## Pseudomonas aeruginosa selD – Selenide, water dikinase

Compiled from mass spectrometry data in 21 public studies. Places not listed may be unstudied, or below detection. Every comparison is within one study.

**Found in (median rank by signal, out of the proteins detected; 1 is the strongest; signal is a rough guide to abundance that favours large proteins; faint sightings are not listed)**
cultured cells [rank 700 of 2700 (16 studies, middle half 570 to 840)]
cultured cells (Pseudomonas aeruginosa with Pseudomonas phage phiKZ) [rank 840 of 3000 (2 studies, 460 to 1200)]
cultured cells (Pseudomonas aeruginosa with Pseudomonas phage WCHPA-P1) [rank 1500 of 3400 (1 study)]
intracellular in epithelial cells (Pseudomonas aeruginosa with Homo sapiens) [rank 1900 of 4200 (1 study)]

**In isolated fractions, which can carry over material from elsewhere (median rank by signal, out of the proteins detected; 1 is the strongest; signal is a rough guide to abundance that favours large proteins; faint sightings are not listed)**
cultured cells, soluble fraction [rank 560 of 2200 (1 study)]
cultured cells, membranes [rank 780 of 3600 (1 study)]

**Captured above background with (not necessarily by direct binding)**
probe-labelled, biotin-enriched proteins from Pseudomonas aeruginosa PAO1 cells; heme probe IW02 vs DMSO: 2.4x (n=4)